Title: Mus musculus Fstl1, Follistatin-related protein 1 [Q62356]

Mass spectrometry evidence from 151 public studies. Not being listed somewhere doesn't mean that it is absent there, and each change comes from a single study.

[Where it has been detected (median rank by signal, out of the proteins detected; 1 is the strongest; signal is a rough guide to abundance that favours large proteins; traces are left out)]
- amniotic fluid | #29 of 530 (1 study)
- cerebrospinal fluid | #170 of 1100 (7 studies, 160 to 210)
- podocytes | #580 of 7400 (1 study)
- skin fibroblasts | #500 of 5400 (1 study)
- ascites | #280 of 1500 (2 studies, 230 to 340)
- tenocytes | #650 of 6200 (1 study)
- synovial fluid | #510 of 2000 (1 study)
- dorsal root ganglion | #1100 of 7900 (3 studies, 710 to 1200)
- lung fibroblasts | #1100 of 7100 (1 study)
- fibroblasts | #1300 of 7900 (1 study)
- blood plasma | #590 of 1400 (3 studies, 160 to 780)
- embryonic fibroblasts | #1300 of 6400 (21 studies, middle half 1000 to 2000)
- GT1-7 cells | #1000 of 3700 (1 study)
- bronchoalveolar lavage fluid | #590 of 1100 (1 study)
- cardiac outflow tract | #1500 of 6200 (1 study)
- blood myeloid cells | #1500 of 6000 (1 study)
- 3T3-L1 adipocytes | #1100 of 3000 (1 study)
- tendon | #940 of 2300 (1 study)
- sciatic nerve | #1600 of 6400 (5 studies, 1200 to 2300)
- cardiac endothelial cells | #980 of 2100 (1 study)
- cochlea | #850 of 1500 (1 study)
- MPC3 cells | #1200 of 2500 (1 study)
- thoracic aorta | #2100 of 7900 (1 study)
- embryo head | #2000 of 7400 (1 study)
- saliva | #1100 of 2200 (1 study)
- urine | #1100 of 2000 (1 study)
- aortic root | #1200 of 2400 (1 study)
- pericytes | #1800 of 5000 (1 study)
- cortical astrocytes | #2100 of 6500 (1 study)
- mammary xenograft tumor (Homo sapiens with Mus musculus) | #2600 of 8100 (1 study)
- lens | #1600 of 3100 (2 studies, 1400 to 1800)
- skin | #2100 of 5500 (2 studies, 1000 to 3200)
- lung | #2600 of 7500 (4 studies, 1900 to 6500)
- skeletal muscle | #2400 of 6500 (3 studies, 2000 to 3500)
- pulmonary artery smooth muscle cells | #1400 of 2200 (1 study)
- calvarial osteoblasts | #2100 of 4800 (1 study)
- C2C12 myotubes | #2300 of 5400 (2 studies, 1800 to 2700)
- aorta | #2100 of 4400 (3 studies, 2000 to 2400)
- E0771 cells | #2400 of 6000 (1 study)
- CLU177 cells | #2100 of 4100 (1 study)
- gonadal white adipocytes | #2900 of 7600 (1 study)
- MEF cells | #2400 of 5100 (1 study)
- C2C12 cells | #2700 of 6100 (2 studies, 2600 to 2800)
- spinal cord neural stem cells | #2600 of 5400 (1 study)
- somites | #3100 of 7500 (1 study)
- lymph node fibroblastic reticular cells | #1900 of 2800 (1 study)
- diaphragm | #2900 of 6100 (1 study)
- heart | #2800 of 5600 (2 studies, 2600 to 3100)
- paw skin | #3300 of 6900 (2 studies, 2400 to 4100)
- neocortex | #2800 of 5100 (1 study)
- back skin | #2400 of 3600 (1 study)
- NIH-3T3 cells | #2900 of 5300 (4 studies, 2600 to 3800)
- epididymal white adipose tissue | #3300 of 6700 (2 studies, 2900 to 3700)
- head | #3100 of 5800 (1 study)
- posterior presomitic mesoderm | #3600 of 7400 (1 study)
- anterior presomitic mesoderm | #3900 of 7500 (1 study)
- bEnd.3 cells | #3400 of 5600 (1 study)
- subcutaneous adipose tissue | #3600 of 6200 (2 studies, 2500 to 4700)
- subcutaneous white adipose tissue | #3700 of 6100 (3 studies, 3100 to 3800)
- left atrium | #3600 of 5500 (1 study)
- right atrium | #3700 of 5500 (1 study)
- NSC-34 cells | #4000 of 6300 (1 study)
- colon | #4900 of 9400 (2 studies, 3800 to 6100)
- ovary | #4500 of 7900 (1 study)
- brain | #4400 of 7000 (2 studies, 2600 to 6300)
- visceral adipose tissue | #5000 of 8700 (1 study)
- embryonic stem cells | #4500 of 7000 (2 studies, 4300 to 4600)
- cortical neurons | #5200 of 7700 (2 studies, 4700 to 5600)
- hippocampal neurons | #5300 of 8000 (1 study)

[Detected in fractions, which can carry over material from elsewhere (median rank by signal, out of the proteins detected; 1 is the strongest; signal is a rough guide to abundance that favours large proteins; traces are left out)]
- brain endothelial cells, culture medium | #5 of 2000 (1 study)
- embryonic fibroblasts, culture medium | #16 of 2300 (2 studies, 2 to 30)
- 9091 pancreatic cancer cells, culture medium | #48 of 2700 (1 study)
- astrocytes, culture medium | #69 of 3400 (1 study)
- 3T3-J2 fibroblasts, culture medium | #40 of 1100 (1 study)
- C2C12 myotubes, culture medium | #49 of 1200 (1 study)
- fibroblasts, culture medium | #90 of 1900 (2 studies, 46 to 140)
- dermal fibroblasts, culture medium | #47 of 510 (3 studies, 16 to 49)
- MC38 cells, culture medium | #100 of 1800 (1 study)
- cortical cultures, culture medium | #130 of 2500 (1 study)
- pancreatic stellate cells, culture medium | #49 of 260 (1 study)
- SCLC cells, extracellular vesicles | #150 of 2300 (1 study)
- pancreatic cancer cells, culture medium | #200 of 2800 (1 study)
- reprogrammed hepatocytes, culture medium | #160 of 1700 (1 study)
- primary neurons, culture medium | #84 of 450 (2 studies, 61 to 110)
- bone marrow neutrophils, neutrophil extracellular traps (Mus musculus with SFTS virus) | #300 of 4200 (1 study)
- 8661 pancreatic cancer cells, culture medium | #390 of 2600 (1 study)
- hepatic stellate cells, cytosol | #450 of 3100 (1 study)
- small intestinal epithelial cells, membranes | #960 of 6400 (1 study)
- gonadal white adipocytes, culture medium | #1000 of 6900 (1 study)
- cortical cultures, culture medium (Mus musculus with Human alphaherpesvirus 1) | #730 of 2600 (1 study)
- hepatic stellate cells, membranes | #1100 of 3900 (1 study)
- mesothelial cells, membranes | #1500 of 6000 (1 study)
- brain endothelial cells, extracellular vesicles | #1500 of 4900 (1 study)
- C2C12 cells, cytoplasm | #1800 of 6900 (1 study)

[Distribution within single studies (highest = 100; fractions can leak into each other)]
- dorsal root ganglion 100, sciatic nerve 55, dorsal spinal cord 17, paw skin 15

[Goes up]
- conditioned medium of lethally irradiated mouse 3T3-J2 fibroblast feeder cells | low-quality vs standard-quality feeder layer, medium at 6 h | 4.7-fold (n=3)
- conditioned medium of lethally irradiated mouse 3T3-J2 fibroblast feeder cells | low-quality vs standard-quality feeder layer, medium at 16 h | 5.8-fold (n=3)
- 3T3-L1 adipocytes differentiated in culture | Lactobacillus reuteri lysate vs untreated, day 8 of differentiation | 1.8-fold (n=4)
- cytoplasmic fraction of bone marrow cells from INR leukemic mice co-cultured with bone marrow endothelial cells | Compound 27 Elovl1 inhibitor (5 days) vs vehicle | 2.1-fold (n=3)
- membrane fraction of bone marrow cells from INR leukemic mice co-cultured with bone marrow endothelial cells | Compound 27 Elovl1 inhibitor (7 days) vs vehicle | 2.3-fold (n=3)
- bronchoalveolar lavage fluid of mice | LPS (48 h) vs unchallenged, wild type mice | 2.8-fold
- bronchoalveolar lavage fluid of mice | LPS (48 h) vs unchallenged, mannose receptor knockout mice | 3.3-fold
- mouse C2C12 myoblast cells | Psme3 siRNA vs control luciferase siRNA | 1.6-fold (n=2)
- C2C12 mouse myoblast cells | Zbed6 knockout vs wild type | 1.5-fold
- conditioned serum-free medium of differentiated C2C12 myotubes | insulin (10 nM, 6 h) vs untreated | 2.4-fold (n=5)
- cochleae of male BALB/c mice vs cochleae of adult male BALB/c mice | neonatal vs normal-hearing adult | quantified only in Neonate (n=3)
- mouse embryonic stem cells (E14TG2a) differentiated towards epiblast-like cells | 24 h of epiblast-like cell induction vs untreated | 3-fold (n=4)
- mouse E14 embryonic stem cells | mTOR inhibitor (48 h) vs untreated | 2.5-fold (n=3)
- mouse CCE embryonic stem cells | Lsd1 knockout vs wild type | 1.5-fold (n=4)
- inguinal white adipose tissue of adult male C57BL/6J mice | high-fat diet-induced obesity vs chow-fed control | 2.3-fold (n=5)
- liver of mice | CDAHFD vs regular chow | 1.7-fold (n=6)
- lung of adult C57BL/6J mice | bleomycin (21 days) vs PBS, in wild type | 1.9-fold (n=3)
- pancreas of mice | cerulein-induced acute pancreatitis vs sham | 2.7-fold (n=6)
- right ventricle of mice | Pkp2 conditional knockout vs control | 1.9-fold (n=5)

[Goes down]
- mouse 661W photoreceptor-derived cells | 50 uM H2O2 for 6 h vs untreated | 1.3-fold (n=3)
- mouse 661W photoreceptor-derived cells | 50 uM H2O2 for 12 h vs untreated | 1.8-fold (n=3)
- amniotic fluid of mouse fetuses | day 15 vs day 13 | 1.9-fold (n=3)
- L3-5 dorsal root ganglia of 12-week-old male mice | spared nerve injury vs sham, 14 days after surgery | 1.5-fold (n=5)
- mouse embryonic fibroblasts and early iPSC colonies during reprogramming with Yamanaka factors | day 3 vs day 0 of reprogramming, wild-type | 2.8-fold (n=3)
- mouse embryonic fibroblasts and early iPSC colonies during reprogramming with Yamanaka factors | day 3 vs day 0 of reprogramming, CYLD-deficient | 3-fold (n=3)
- mouse embryonic fibroblasts with wild-type eIF2α (S/S) | 200 nM halofuginone (5 h) vs untreated, in eIF2α S/S cells | 3.1-fold (n=2)
- mouse embryonic fibroblasts with non-phosphorylatable eIF2α (S51A, A/A) | 200 nM halofuginone (5 h) vs untreated, in eIF2α A/A cells | 2.4-fold (n=2)
- immortalized mouse embryonic fibroblasts | Lonp1 siRNA knockdown (48 h) vs non-targeting siRNA | 2.1-fold (n=3)
- immortalized mouse embryonic fibroblasts | Clpp knockout plus Lonp1 knockdown vs control | 1.8-fold (n=3)
- mouse embryonic stem cells (E14TG2a) differentiated towards epiblast-like cells | 48 h of epiblast-like cell induction vs untreated | quantified only in 0 min (n=4)
- mouse embryonic stem cells (E14TG2a) differentiated towards epiblast-like cells | 72 h of epiblast-like cell induction vs untreated | 1.8-fold (n=4)
- medium conditioned for 24 h by gonadal white adipose tissue adipocytes from high-fat-diet-fed mice | medium from Atg7 knockout adipocytes vs medium from wild type adipocytes, both on high-fat diet | 6.9-fold (n=4)
- kidney of C57BL/6J mice | 4 weeks vs 1 week of age | 11-fold (n=10)
- quiescent primary lung fibroblasts from mice, grown to confluence in culture | 450 mOsm/l medium vs 350 mOsm/l control, both at 37 °C | 2-fold (n=2)
- mouse embryonic fibroblast (MEF) cells | osmotic stress (sucrose 450 mosm/L, 24 h) vs control medium, both mock transfected | 2.6-fold (n=5)
- mouse embryonic fibroblast (MEF) cells | osmotic stress (sucrose 450 mosm/L, 24 h) vs control medium, both Bpgm knockdown | 2.6-fold (n=5)
- conditioned medium of cultured pancreatic cancer cells derived from KPCP mouse tumors | BB94 vs DMSO | 1.7-fold (n=3)
- paw skin (dermis and epidermis) of C57BL/6J mice | 14-week-old vs 4-week-old females | 1.8-fold (n=4)
- cultured NG2-positive pericytes from mouse skin | siRNA knockdown vs negative control siRNA | 1.6-fold (n=3)
- primary hepatocytes isolated from liver of adult male C57BL/6NTac mice and 2D-cultured vs liver of adult male C57BL/6NTac mice | 24 h 2D culture of primary hepatocytes vs whole liver | quantified only in Liver (n=8)
- spleen of C57BL/6J mice | 4 weeks vs 1 week of age | 1.7-fold (n=10)

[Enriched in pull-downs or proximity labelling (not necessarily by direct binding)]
- anti-FLAG pull-downs from Atg7 knockout mouse embryonic fibroblasts | ATG7(2) pull-down vs empty vector pull-down | 2.4-fold (n=3)

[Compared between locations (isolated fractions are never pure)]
- Mus musculus | dorsal spinal cord vs dorsal root ganglia | 5.8-fold lower (n=6)
- Mus musculus | cranial vs spinal motor neurons, both untreated at 0 h | 5.6-fold higher (n=2)

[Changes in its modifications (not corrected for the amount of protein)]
- S163 phosphorylation (Q62356): ULK1/ULK2 double knockout mouse embryonic fibroblasts | human ULK1 re-expression vs vector control, both starved in HBSS | 1.8-fold lower (n=5)